**Gallus gallus A0A3Q3AGE2 – Uncharacterized protein**

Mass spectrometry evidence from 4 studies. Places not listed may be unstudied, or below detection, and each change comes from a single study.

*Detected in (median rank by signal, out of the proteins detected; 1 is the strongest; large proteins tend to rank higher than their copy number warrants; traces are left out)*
- midbrain — rank 2000 of 5800 (1 study)
- bursa of Fabricius (Gallus gallus with Reticuloendotheliosis virus) — rank 2700 of 5600 (1 study)
- chondrogenic micromass culture — rank 3000 of 5900 (1 study)

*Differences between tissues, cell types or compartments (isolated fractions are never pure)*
- Gallus gallus embryo cells | migrasomes (collagen) vs cell body | 1.5× higher (n=3)